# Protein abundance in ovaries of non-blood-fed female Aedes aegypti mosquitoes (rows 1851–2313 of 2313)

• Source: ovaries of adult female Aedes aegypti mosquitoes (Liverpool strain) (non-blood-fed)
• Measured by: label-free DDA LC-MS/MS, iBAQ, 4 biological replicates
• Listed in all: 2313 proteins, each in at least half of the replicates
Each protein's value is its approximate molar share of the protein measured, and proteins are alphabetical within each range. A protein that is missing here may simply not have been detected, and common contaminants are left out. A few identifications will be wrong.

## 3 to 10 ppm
• calnexin isoform X4 (XP_001647823.2)
• serine protease easter (XP_001647865.1)
• ubiquitin-like protein 4A-B (XP_001648001.1)
• chorion peroxidase (XP_001649030.2)
• mimitin, mitochondrial (XP_001649076.2mimitin)
• uncharacterized protein LOC5565671 (XP_001650026.1)
• transient-receptor-potential-like protein (XP_001651106.2)
• protein suppressor of forked (XP_001651356.2)
• acid phosphatase type 7 (XP_001651840.1)
• pantothenate kinase 4 isoform X2 (XP_001652140.1)
• uncharacterized protein LOC5570131 (XP_001653111.1)
• tetratricopeptide repeat protein 4 (XP_001653434.1)
• sentrin-specific protease 1 (XP_001653624.2)
• polymerase delta-interacting protein 3 (XP_001653630.1)
• protein penguin (XP_001654109.2)
• ATP-dependent RNA helicase dbp2 (XP_001654592.2)
• exosome complex exonuclease RRP44 (XP_001655640.2)
• trafficking protein particle complex subunit 5 (XP_001656000.1)
• tether containing UBX domain for GLUT4 (XP_001656042.2)
• dynein assembly factor 5, axonemal (XP_001656072.1)
• exosome complex component RRP4 (XP_001656299.2)
• retinoblastoma-binding protein 5 homolog (XP_001656334.1)
• beta-lactamase-like protein 2 homolog (XP_001656361.1)
• metaxin-2 (XP_001656704.1)
• general odorant-binding protein 45-like (XP_001656921.2)
• dihydroorotate dehydrogenase (quinone), mitochondrial (XP_001657386.1)
• gelsolin isoform X2 (XP_001657431.2)
• cyclin-dependent kinase 7 (XP_001657865.1)
• exosome complex component RRP46 (XP_001658056.1)
• cysteine protease ATG4B (XP_001658259.2)
• serine protease inhibitor 42Dd isoform X7 (XP_001658644.1)
• TBC1 domain family member 15 (XP_001658686.2)
• la-related protein 7 (XP_001658707.2)
• protein elav (XP_001658986.1)
• uncharacterized protein LOC5570366 (XP_001659087.2)
• mitochondrial fission 1 protein (XP_001659404.1)
• probable cytochrome P450 6a14 (XP_001659661.2)
• exportin-5 (XP_001660023.2)
• probable dolichol-phosphate mannosyltransferase (XP_001660687.1)
• uncharacterized protein LOC5573121 (XP_001660737.2)
• juvenile hormone epoxide hydrolase 1 (XP_001661591.1)
• phosphoacetylglucosamine mutase (XP_001661733.1)
• probable splicing factor, arginine/serine-rich 7 (XP_001661752.1)
• general transcriptional corepressor trfA isoform X1 (XP_001662584.2)
• WD repeat-containing protein 5 (XP_001662893.1)
• dual specificity mitogen-activated protein kinase kinase 4 (XP_001662902.1)
• uncharacterized protein YER152C (XP_001663348.2)
• UBX domain-containing protein 6 (XP_001663795.2)
• acyl-CoA dehydrogenase family member 9, mitochondrial (XP_001663840.2)
• cap-specific mRNA (nucleoside-2-O-)-methyltransferase 1 (XP_001664002.2)
• programmed cell death protein 2-like (XP_001664263.1)
• nucleolar and coiled-body phosphoprotein 1 isoform X4 (XP_011493704.2)
• serine protease inhibitor 28Dc isoform X7 (XP_011493765.2)
• cyclin-G-associated kinase (XP_021693131.1)
• uncharacterized protein LOC5576344 (XP_021693313.1)
• uncharacterized protein LOC5576154 isoform X3 (XP_021694066.1)
• serine protease snake-like isoform X1 (XP_021694530.1)
• carnitine O-acetyltransferase (XP_021694719.1)
• ras-related protein Ral-a isoform X1 (XP_021695110.1)
• pre-mRNA-processing factor 39 isoform X2 (XP_021695297.1)
• obscurin (XP_021696069.1)
• uncharacterized protein LOC5569218 (XP_021696603.1)
• N-terminal kinase-like protein isoform X2 (XP_021696648.1)
• peroxiredoxin-2 (XP_021696772.1)
• dnaJ homolog subfamily C member 2 (XP_021696773.1)
• neuroglian isoform X1 (XP_021696816.1)
• amphiphysin isoform X4 (XP_021697187.1)
• vacuolar protein sorting-associated protein 13C isoform X7 (XP_021697210.1)
• guanine nucleotide-binding protein subunit beta-1 (XP_021697433.1)
• multiple inositol polyphosphate phosphatase 1 (XP_021697519.1)
• protein ERGIC-53 (XP_021697592.1)
• uncharacterized protein LOC5572757 (XP_021697631.1)
• 4-aminobutyrate aminotransferase, mitochondrial (XP_021697848.14-aminobutyrateaminotransf)
• DE-cadherin (XP_021697874.1)
• la-related protein CG11505 isoform X1 (XP_021697981.1)
• large proline-rich protein BAG6 isoform X5 (XP_021698022.1)
• calcium-transporting ATPase sarcoplasmic/endoplasmic reticulum type isoform X2 (XP_021698121.1)
• rap1 GTPase-GDP dissociation stimulator 1 isoform X3 (XP_021698465.1)
• synaptobrevin homolog YKT6 (XP_021699239.1)
• TBC1 domain family member 13 isoform X3 (XP_021699582.1)
• uncharacterized protein LOC5569027 (XP_021699810.1)
• longitudinals lacking protein, isoforms J/P/Q/S/Z isoform X4 (XP_021699976.1)
• uncharacterized protein LOC110676505 (XP_021700286.1)
• armadillo segment polarity protein isoform X6 (XP_021700552.1)
• zinc finger protein swm (XP_021700746.1)
• T-complex protein 11-like protein 1 isoform X3 (XP_021700935.1)
• alpha-protein kinase 1 isoform X7 (XP_021701557.1)
• 2,5-phosphodiesterase 12 (XP_021701816.12)
• ankyrin-3 isoform X5 (XP_021701967.1)
• uncharacterized protein LOC5566767 (XP_021702078.1)
• phosphorylated adapter RNA export protein isoform X2 (XP_021703269.1)
• protein nessun dorma isoform X2 (XP_021703283.1)
• 4-coumarate--CoA ligase 1 (XP_021703481.14-coumarate--CoAligase1[Ae)
• mevalonate kinase (XP_021703530.1)
• AP-1 complex subunit gamma-1 isoform X5 (XP_021703590.1)
• embryonic polarity protein dorsal isoform X2 (XP_021704026.1)
• fasciclin-2 isoform X8 (XP_021704158.1)
• uncharacterized protein LOC110677773 (XP_021704849.1)
• galactokinase isoform X2 (XP_021705158.1)
• elongator complex protein 4 (XP_021705472.1)
• uncharacterized protein LOC5575778 isoform X1 (XP_021705736.1)
• endoribonuclease Dicer (XP_021705915.1)
• calpain-A isoform X2 (XP_021706016.1)
• leukocyte elastase inhibitor (XP_021706105.1)
• nuclear pore complex protein Nup85 (XP_021706108.1)
• general odorant-binding protein 45-like (XP_021706580.1)
• protein mini spindles isoform X3 (XP_021706619.1)
• G protein-coupled receptor kinase 1 (XP_021706714.1)
• poly(A) polymerase beta (XP_021707673.1)
• clustered mitochondria protein homolog (XP_021707726.1)
• uncharacterized protein LOC5564265 isoform X2 (XP_021708096.1)
• uncharacterized protein LOC5572229 (XP_021709044.1)
• ATP-binding cassette sub-family F member 2 (XP_021709052.1)
• uncharacterized protein LOC5576228 (XP_021709487.1)
• protein HGH1 homolog isoform X2 (XP_021709554.1)
• UTP--glucose-1-phosphate uridylyltransferase isoform X3 (XP_021709650.1)
• alanyl-tRNA editing protein Aarsd1-A (XP_021709815.1)
• nuclear pore complex protein Nup88 (XP_021710032.1)
• F-box/LRR-repeat protein 7 isoform X6 (XP_021710041.1)
• sister chromatid cohesion protein PDS5 homolog B-B (XP_021710388.1)
• C-1-tetrahydrofolate synthase, cytoplasmic isoform X1 (XP_021710478.1)
• transcription termination factor 2 isoform X1 (XP_021710638.1)
• glucose dehydrogenase (XP_021710656.1)
• exportin-4 (XP_021710756.1)
• dmX-like protein 2 isoform X3 (XP_021711002.1)
• serine protease easter (XP_021711033.1)
• ESF1 homolog (XP_021711081.1)
• short-chain specific acyl-CoA dehydrogenase, mitochondrial-like (XP_021711910.1)
• HBS1-like protein (XP_021712602.1)
• protein NPC2 homolog (XP_021712674.1)
• ankyrin repeat, PH and SEC7 domain containing protein secG-like (XP_021712738.1)
• signal peptidase complex subunit 3-like (XP_021712825.1)
• 5-3 exoribonuclease 2 homolog (XP_021712980.15'-3'exoribonuclease2homol)
• uncharacterized protein LOC5568719 (XP_021713154.1)
• uncharacterized protein LOC5578517 (XP_021713311.1)
• sideroflexin-1 (XP_021713380.1)

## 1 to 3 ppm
• serine protease Hayan isoform X2 (XP_001647837.2)
• GPI mannosyltransferase 3 (XP_001647883.2)
• secretory carrier-associated membrane protein 2 isoform X3 (XP_001647933.1)
• pacifastin-like protease inhibitor cvp4 (XP_001647959.1)
• chromatin-remodeling complex ATPase chain Iswi (XP_001648130.1)
• DNA primase small subunit (XP_001648424.1)
• 5-oxoprolinase (XP_001648674.15-oxoprolinase[Aedesaegypt)
• mitotic spindle assembly checkpoint protein MAD1 (XP_001648755.2)
• uncharacterized protein LOC5564548 (XP_001648905.1)
• protein canopy homolog 4 (XP_001649130.1)
• ribosome-binding protein 1 isoform X2 (XP_001649213.2)
• tRNA pseudouridine(38/39) synthase (XP_001649570.2)
• regulation of nuclear pre-mRNA domain-containing protein 1B (XP_001650398.1)
• huntingtin (XP_001650574.2)
• hepatocyte growth factor-regulated tyrosine kinase substrate isoform X1 (XP_001650711.1)
• KH domain-containing, RNA-binding, signal transduction-associated protein 2 isoform X2 (XP_001650786.1)
• PRKR-interacting protein 1 homolog (XP_001651008.2)
• serine protease inhibitor 27A (XP_001651232.2)
• probable ATP-dependent RNA helicase pitchoune (XP_001651396.1)
• lysosomal alpha-mannosidase (XP_001651410.1)
• lysosomal alpha-mannosidase (XP_001651411.2)
• adapter molecule Crk (XP_001652002.1)
• vitellogenic carboxypeptidase-like (XP_001652055.1)
• serine protease easter (XP_001652079.1)
• transcription elongation factor SPT6 isoform X2 (XP_001652370.2)
• geranylgeranyl transferase type-2 subunit beta (XP_001653055.1)
• DNA polymerase alpha catalytic subunit (XP_001653143.2)
• pyrroline-5-carboxylate reductase (XP_001653270.2)
• ATP-dependent RNA helicase DDX24 (XP_001653437.1)
• otefin (XP_001653583.1)
• THO complex subunit 2 (XP_001653824.1)
• nucleolar GTP-binding protein 1 (XP_001654061.2)
• protein sly1 homolog (XP_001654152.1)
• xylulose kinase (XP_001654349.2)
• ribonuclease Z, mitochondrial (XP_001654456.2)
• nitric oxide synthase-interacting protein homolog (XP_001654595.2)
• uncharacterized protein LOC5573764 (XP_001654793.1)
• queuine tRNA-ribosyltransferase accessory subunit 2 (XP_001655069.1)
• protein VAC14 homolog (XP_001655315.1)
• elongation factor Ts, mitochondrial isoform X1 (XP_001655529.2)
• H/ACA ribonucleoprotein complex non-core subunit NAF1 (XP_001655996.2)
• phosphatidylinositol 4-phosphate 3-kinase C2 domain-containing subunit beta (XP_001656061.1)
• protein C3orf33 homolog (XP_001656095.2)
• SET and MYND domain-containing protein 5 (XP_001656403.1)
• NADH-cytochrome b5 reductase 3 isoform X2 (XP_001656510.2)
• uncharacterized protein LOC5578434 (XP_001656949.2)
• splicing factor 3B subunit 1 isoform X1 (XP_001657046.1)
• glucosylceramidase (XP_001657204.2)
• dehydrogenase/reductase SDR family member 4 (XP_001657588.2)
• mucin-19 (XP_001657870.2)
• melanization protease 1 (XP_001657945.2)
• dynein heavy chain, cytoplasmic isoform X11 (XP_001658153.1)
• protein phosphatase 1 regulatory subunit 21 (XP_001658237.2)
• tRNA pseudouridine synthase A, mitochondrial (XP_001658327.1)
• uncharacterized protein LOC5569992 (XP_001658881.1)
• AP-3 complex subunit delta (XP_001659245.1)
• U3 small nucleolar RNA-associated protein 14 homolog A (XP_001659444.2)
• uncharacterized protein LOC5571135 (XP_001659577.1)
• ribosome-recycling factor, mitochondrial (XP_001659843.2)
• replication factor C subunit 5 (XP_001660080.1)
• glutamine--fructose-6-phosphate aminotransferase [isomerizing] 2 (XP_001660161.1)
• pre-mRNA-processing-splicing factor 8 (XP_001660510.1)
• thioredoxin domain-containing protein (XP_001660548.1)
• RNA-binding protein 45 (XP_001661004.2)
• uncharacterized protein LOC5574113 (XP_001661185.1)
• THO complex subunit 5 homolog B (XP_001661802.1)
• phenoloxidase 2 (XP_001661890.1)
• regulator of nonsense transcripts 1 homolog (XP_001661931.2)
• probable 4-coumarate--CoA ligase 1 (XP_001662062.1)
• non-specific lipid-transfer protein (XP_001662127.2)
• xanthine dehydrogenase (XP_001662131.2)
• rab-like protein 3 isoform X2 (XP_001662312.1)
• presequence protease, mitochondrial (XP_001662373.2)
• uncharacterized protein LOC5576917 (XP_001663014.2)
• importin subunit alpha (XP_001663145.1)
• peroxidase (XP_001663354.1)
• vacuolar protein sorting-associated protein 53 homolog (XP_001663661.1)
• exocyst complex component 6 (XP_001664059.2)
• serine/threonine-protein kinase polo isoform X2 (XP_011493100.1)
• hypoxia up-regulated protein 1 (XP_011493168.2)
• serine protease nudel (XP_011493608.2)
• L-dopachrome tautomerase yellow-f (XP_021693066.1)
• XP_021693622.1
• valacyclovir hydrolase (XP_021693961.1)
• dihydropyrimidine dehydrogenase (XP_021694038.1)
• uncharacterized protein LOC5578392 isoform X3 (XP_021694067.1)
• protein gone early (XP_021694323.1)
• protein lap4 isoform X1 (XP_021694599.1)
• struthiocalcin-2-like (XP_021694762.1)
• pre-mRNA-splicing factor Slu7 (XP_021694994.1)
• phosphatidate phosphatase LPIN3 (XP_021695358.1)
• proton-coupled amino acid transporter-like protein pathetic (XP_021695373.1)
• nesprin-1-like (XP_021695397.1)
• midasin (XP_021695635.1)
• cullin-4A (XP_021695656.1)
• ATP-dependent 6-phosphofructokinase isoform X3 (XP_021696007.1)
• serine-rich adhesin for platelets isoform X8 (XP_021696388.1)
• 2-oxoisovalerate dehydrogenase subunit beta, mitochondrial (XP_021696447.12-oxoisovaleratedehydrogen)
• titin isoform X1 (XP_021696722.1)
• titin (XP_021696724.1)
• titin homolog isoform X7 (XP_021696737.1)
• probable elongator complex protein 2 (XP_021696899.1)
• putative uncharacterized protein DDB_G0290989 (XP_021697095.1)
• guanine nucleotide-binding protein G(q) subunit alpha isoform X1 (XP_021697198.1)
• 85/88 kDa calcium-independent phospholipase A2 isoform X4 (XP_021697530.185/88kDacalcium-independen)
• DDB1- and CUL4-associated factor 8 (XP_021697664.1)
• lariat debranching enzyme (XP_021697696.1)
• uncharacterized protein LOC5576549 (XP_021697847.1)
• uncharacterized protein LOC5576551 (XP_021697854.1)
• inositol 1,4,5-trisphosphate receptor isoform X4 (XP_021697929.1)
• cell growth-regulating nucleolar protein (XP_021697945.1)
• putative ferric-chelate reductase 1 homolog isoform X2 (XP_021698253.1)
• sterile alpha and TIR motif-containing protein 1 isoform X6 (XP_021698318.1)
• E3 ubiquitin-protein ligase listerin (XP_021698907.1)
• probable RNA helicase armi (XP_021698923.1)
• tyrosine-protein phosphatase non-receptor type 61F isoform X2 (XP_021699286.1)
• regulator of nonsense transcripts 3B (XP_021699343.1)
• phenoloxidase 2 (XP_021699380.1)
• calcium-binding mitochondrial carrier protein Aralar1 isoform X4 (XP_021699560.1)
• N-acetyl-D-glucosamine kinase (XP_021699618.1)
• oxysterol-binding protein-related protein 9 isoform X2 (XP_021699694.1)
• probable 28S rRNA (cytosine-C(5))-methyltransferase (XP_021700376.1)
• F-box/WD repeat-containing protein 5 isoform X4 (XP_021700480.1)
• protein bicaudal D (XP_021700594.1)
• jmjC domain-containing protein 7 (XP_021700731.1)
• cGMP-dependent protein kinase, isozyme 2 forms cD4/T1/T3A/T3B isoform X2 (XP_021700790.1)
• very long-chain specific acyl-CoA dehydrogenase, mitochondrial (XP_021701024.1)
• protein Gawky isoform X3 (XP_021701061.1)
• alpha-N-acetylgalactosaminidase (XP_021701160.1)
• sodium/potassium-transporting ATPase subunit beta-2 (XP_021701276.1)
• transducin beta-like protein 3 (XP_021701383.1)
• uncharacterized protein LOC5568235 (XP_021701590.1)
• MAGUK p55 subfamily member 7 isoform X4 (XP_021701815.1)
• CCR4-NOT transcription complex subunit 1 (XP_021701849.1)
• CD109 antigen (XP_021702423.1)
• protein bicaudal C (XP_021702542.1)
• CCR4-NOT transcription complex subunit 3 isoform X5 (XP_021702632.1)
• uncharacterized protein LOC5564557 isoform X4 (XP_021702654.1)
• annulin isoform X2 (XP_021702765.1)
• ubiquitin carboxyl-terminal hydrolase CYLD (XP_021702795.1)
• protein kinase C and casein kinase II substrate protein 3 isoform X2 (XP_021703279.1)
• angiotensin-converting enzyme (XP_021703472.1)
• putative nuclease HARBI1 (XP_021703681.1)
• putative mediator of RNA polymerase II transcription subunit 26 isoform X4 (XP_021704195.1)
• molybdenum cofactor synthesis protein cinnamon isoform X2 (XP_021704342.1)
• serine protease 42 isoform X2 (XP_021704388.1)
• uncharacterized protein LOC110677749 (XP_021704732.1)
• AP-1 complex subunit mu-1 (XP_021705032.1)
• cullin-5 (XP_021705036.1)
• tetratricopeptide repeat protein 39B (XP_021705076.1)
• uncharacterized protein LOC5563971 (XP_021705206.1)
• tryptase-2 (XP_021705368.1)
• probable ubiquitin carboxyl-terminal hydrolase FAF (XP_021705402.1)
• trehalase isoform X3 (XP_021705796.1)
• homeotic protein female sterile isoform X6 (XP_021706222.1)
• peptidyl-prolyl cis-trans isomerase D (XP_021706246.1)
• procollagen-lysine,2-oxoglutarate 5-dioxygenase 3 (XP_021706328.1)
• protein purity of essence (XP_021706331.1)
• CCR4-NOT transcription complex subunit 9 (XP_021706643.1)
• cysteine sulfinic acid decarboxylase (XP_021706761.1)
• putative leucine-rich repeat-containing protein DDB_G0290503 (XP_021707239.1)
• protein ovarian tumor locus isoform X2 (XP_021707393.1)
• RNA-binding protein 28 (XP_021707584.1)
• WAS/WASL-interacting protein family member 2 isoform X3 (XP_021708078.1)
• splicing factor, arginine/serine-rich 15 isoform X3 (XP_021708194.1)
• uncharacterized protein LOC5575051 (XP_021708404.1)
• transcription factor GAGA isoform X2 (XP_021708541.1)
• uncharacterized protein DDB_G0283697 isoform X2 (XP_021708668.1)
• venom dipeptidyl peptidase 4 isoform X2 (XP_021709026.1)
• protein groucho isoform X2 (XP_021709493.1)
• synaptojanin-1 (XP_021709595.1)
• 5-3 exoribonuclease 1 (XP_021709659.15'-3'exoribonuclease1[Aede)
• SET and MYND domain-containing protein 4 (XP_021709764.1)
• elongation factor-like GTPase 1 (XP_021709805.1)
• polyadenylate-binding protein-interacting protein 1 isoform X3 (XP_021709840.1)
• nucleolar and coiled-body phosphoprotein 1 (XP_021709845.1)
• BSD domain-containing protein 1-A (XP_021710130.1)
• activating signal cointegrator 1 complex subunit 2-like (XP_021710277.1)
• uncharacterized protein CG7065 isoform X2 (XP_021710338.1)
• flotillin-2 isoform X2 (XP_021710660.1)
• isocitrate dehydrogenase (XP_021712006.1)
• probable cleavage and polyadenylation specificity factor subunit 2 (XP_021712246.1)
• mRNA cap guanine-N7 methyltransferase-like (XP_021712662.1)
• general transcription factor IIF subunit 2-like (XP_021712732.1)
• aprataxin and PNK-like factor isoform X8 (XP_021713377.1)

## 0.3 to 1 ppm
• asparagine synthetase [glutamine-hydrolyzing] 1 (XP_001647586.2)
• nucleolar protein 6 (XP_001648991.2)
• pentatricopeptide repeat-containing protein 2, mitochondrial (XP_001649051.1)
• nuclear pore complex protein Nup214 (XP_001649467.1)
• N-acetylgalactosamine kinase (XP_001650075.2)
• peptidyl-prolyl cis-trans isomerase sig-7 (XP_001651320.2)
• condensin complex subunit 2 (XP_001651734.2)
• serine protease easter (XP_001652078.2)
• ATPase family AAA domain-containing protein 3A homolog (XP_001654071.1)
• leucine-rich repeat transmembrane neuronal protein 3 isoform X1 (XP_001654076.1)
• ras-related protein Rab-8A (XP_001654277.1)
• sulfide:quinone oxidoreductase, mitochondrial (XP_001654715.2)
• protein RRP5 homolog (XP_001655011.1)
• BRCA2-interacting transcriptional repressor EMSY (XP_001655158.2)
• N-acetylglucosamine-6-phosphate deacetylase (XP_001655220.2)
• uncharacterized protein LOC5576364 (XP_001656102.1)
• UDP-glucose:glycoprotein glucosyltransferase (XP_001656400.1)
• E3 ubiquitin-protein ligase KCMF1 (XP_001656420.2)
• phospholipase D3 (XP_001657144.2)
• probable ATP-dependent RNA helicase DDX46 (XP_001657248.1)
• V-type proton ATPase 116 kDa subunit a isoform X2 (XP_001657344.1)
• coiled-coil domain-containing protein 97 (XP_001657636.1)
• anaphase-promoting complex subunit 4 (XP_001657691.1)
• regucalcin isoform X2 (XP_001657884.2)
• uncharacterized protein LOC5570231 (XP_001659010.1)
• protein FAM117B (XP_001659539.2)
• zinc finger protein ubi-d4 (XP_001659759.2)
• uncharacterized protein LOC5571717 (XP_001659861.2)
• uncharacterized protein LOC5572183 (XP_001660278.1)
• exocyst complex component 7 (XP_001660443.2)
• cell division cycle protein 123 homolog (XP_001660790.2)
• uncharacterized protein LOC5574346 (XP_001661381.1)
• U4/U6 small nuclear ribonucleoprotein Prp3 (XP_001661880.1)
• ubiquitin-like protein 7 (XP_001662231.1)
• uncharacterized protein LOC5575910 isoform X4 (XP_001662287.1)
• probable N6-adenosine-methyltransferase MT-A70-like protein (XP_001662288.2)
• vacuolar protein sorting-associated protein 51 homolog (XP_001663147.2)
• programmed cell death protein 2 isoform X1 (XP_001664109.2)
• probable methylcrotonoyl-CoA carboxylase beta chain, mitochondrial (XP_001664206.2)
• protein argonaute-2 (XP_011493002.2)
• afadin isoform X6 (XP_021692991.1)
• V-type proton ATPase 116 kDa subunit a isoform X5 (XP_021693139.1)
• heterogeneous nuclear ribonucleoprotein Q isoform X18 (XP_021693295.1)
• cytochrome P450 6a8 (XP_021693513.1)
• mediator of RNA polymerase II transcription subunit 25 isoform X2 (XP_021694899.1)
• death-associated protein kinase related (XP_021695117.1)
• integrin beta-PS isoform X3 (XP_021695429.1)
• serine/threonine-protein kinase N isoform X7 (XP_021695834.1)
• uncharacterized protein LOC5576943 isoform X1 (XP_021696682.1)
• protein phosphatase 1 regulatory subunit 12A isoform X11 (XP_021696945.1)
• chitooligosaccharidolytic beta-N-acetylglucosaminidase isoform X2 (XP_021696980.1)
• mitogen-activated protein kinase kinase kinase kinase 4 isoform X8 (XP_021697063.1)
• SRSF protein kinase 3 (XP_021697364.1)
• nuclear mitotic apparatus protein 1 isoform X4 (XP_021697439.1)
• serine/threonine-protein phosphatase 4 regulatory subunit 1 isoform X2 (XP_021697581.1)
• MOG interacting and ectopic P-granules protein 1 isoform X4 (XP_021697767.1)
• armadillo repeat-containing protein 8 isoform X2 (XP_021697851.1)
• putative uncharacterized protein DDB_G0282133 isoform X2 (XP_021697882.1)
• uncharacterized protein LOC5573987 isoform X11 (XP_021697970.1)
• ADP-ribosylation factor GTPase-activating protein 2 isoform X2 (XP_021698486.1)
• peroxisomal targeting signal 1 receptor (XP_021698930.1)
• ran-binding protein 9 (XP_021699652.1)
• cartilage oligomeric matrix protein (XP_021700043.1)
• choline/ethanolamine kinase isoform X4 (XP_021700268.1)
• alpha-protein kinase 1 (XP_021700865.1)
• proline-rich extensin-like protein EPR1 isoform X13 (XP_021700899.1)
• microsomal triglyceride transfer protein large subunit isoform X2 (XP_021701796.1)
• HEAT repeat-containing protein 1 homolog (XP_021702400.1)
• lysosomal alpha-mannosidase isoform X2 (XP_021703511.1)
• target of rapamycin (XP_021703838.1)
• paired amphipathic helix protein Sin3a isoform X2 (XP_021703939.1)
• eukaryotic translation initiation factor 4E-binding protein Mextli isoform X2 (XP_021703996.1)
• 2-(3-amino-3-carboxypropyl)histidine synthase subunit 1 (XP_021704121.12-(3-amino-3-carboxypropyl)
• protein yellow (XP_021704367.1)
• proline dehydrogenase 1, mitochondrial isoform X4 (XP_021704425.1)
• pyridoxal-dependent decarboxylase domain-containing protein 1 (XP_021704459.1)
• long-chain fatty acid transport protein 4 (XP_021704721.1)
• 39S ribosomal protein L53, mitochondrial (XP_021704837.1)
• ensconsin isoform X15 (XP_021704935.1)
• periodic tryptophan protein 2 homolog (XP_021704985.1)
• titin isoform X4 (XP_021705090.1)
• poly(U)-specific endoribonuclease homolog (XP_021705092.1)
• bromodomain adjacent to zinc finger domain protein 1A (XP_021705129.1)
• DNA polymerase delta catalytic subunit (XP_021705412.1)
• uncharacterized protein LOC5576654 (XP_021705498.1)
• uncharacterized protein LOC5572971 (XP_021705648.1)
• protein unc-13 homolog 4B isoform X4 (XP_021705726.1)
• E3 ubiquitin-protein ligase hyd isoform X7 (XP_021705937.1)
• NEDD8 ultimate buster 1 (XP_021706132.1)
• beta-1-syntrophin (XP_021706591.1)
• DNA-directed RNA polymerase I subunit RPA1 (XP_021706774.1)
• mucin-17 (XP_021708360.1)
• alpha-actinin, sarcomeric isoform X2 (XP_021708474.1)
• chorion peroxidase (XP_021709152.1)
• microtubule-actin cross-linking factor 1, isoforms 1/2/3/5 isoform X1 (XP_021709188.1)
• transforming growth factor-beta-induced protein ig-h3 isoform X1 (XP_021709761.1)
• whirlin isoform X6 (XP_021709913.1)
• dynamin-like 120 kDa protein, mitochondrial isoform X2 (XP_021709973.1)
• ubiquitin conjugation factor E4 B (XP_021710070.1)
• uncharacterized protein LOC5567679 isoform X2 (XP_021710480.1)
• nicalin-1-like (XP_021711726.1)
• uncharacterized protein LOC110680251 (XP_021711756.1)
• CD2-associated protein (XP_021713139.1)
• DNA topoisomerase I, mitochondrial (XP_021713406.1)

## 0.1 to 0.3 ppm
• ADP-ribosylation factor-like protein 1 (XP_001648164.1)
• aromatic-L-amino-acid decarboxylase isoform X2 (XP_001648263.1)
• vacuolar protein sorting-associated protein 18 homolog (XP_001648749.2)
• structural maintenance of chromosomes protein 1A (XP_001651465.2)
• uncharacterized protein LOC5572722 (XP_001660538.2)
• vacuolar protein sorting-associated protein 11 homolog (XP_001664280.1)
• DNA ligase 1 isoform X2 (XP_011493575.2)
• ankyrin repeat and KH domain-containing protein mask isoform X7 (XP_021694139.1)
• xanthine dehydrogenase 1 (XP_021694254.1)
• neurobeachin isoform X13 (XP_021695118.1)
• inositol hexakisphosphate and diphosphoinositol-pentakisphosphate kinase 2 isoform X12 (XP_021696445.1)
• titin isoform X1 (XP_021698681.1)
• dnaJ homolog subfamily C member 13 (XP_021699637.1)
• leucine-rich PPR motif-containing protein, mitochondrial (XP_021700466.1)
• MAGUK p55 subfamily member 6 isoform X4 (XP_021701679.1)
• protein MON2 homolog (XP_021702026.1)
• CD109 antigen isoform X12 (XP_021702204.1)
• CCAAT/enhancer-binding protein zeta (XP_021702613.1)
• anaphase-promoting complex subunit 1 (XP_021703880.1)
• uncharacterized protein LOC5569762 isoform X2 (XP_021704074.1)
• DNA-dependent protein kinase catalytic subunit (XP_021704766.1)
• serine/arginine repetitive matrix protein 2-like isoform X3 (XP_021705808.1)
• serine/threonine-protein kinase MARK2 isoform X7 (XP_021705916.1)
• dystrophin, isoforms A/C/F/G/H (XP_021706440.1)
• hexamerin-1.1 (XP_021708224.1)
• uncharacterized protein LOC5572221 (XP_021710698.1)
• DNA-directed RNA polymerase III subunit RPC1 (XP_021710745.1)
• hormone-sensitive lipase (XP_021710981.1)
• acyl-CoA synthetase family member 3, mitochondrial (XP_021711359.1)
• negative elongation factor A (XP_021712857.1)

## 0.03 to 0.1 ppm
• oxysterol-binding protein-related protein 8 isoform X6 (XP_021693604.1)
• condensin complex subunit 1 isoform X2 (XP_021694016.1)
• IWS1-like protein (XP_021694540.1)
• TBC1 domain family member 9 (XP_021697834.1)
• membrane-associated protein Hem (XP_021699424.1)
• small subunit processome component 20 homolog (XP_021700127.1)
• catenin alpha isoform X5 (XP_021712305.1)

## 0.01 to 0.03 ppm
• eukaryotic translation initiation factor 3 subunit A (XP_021694991.1)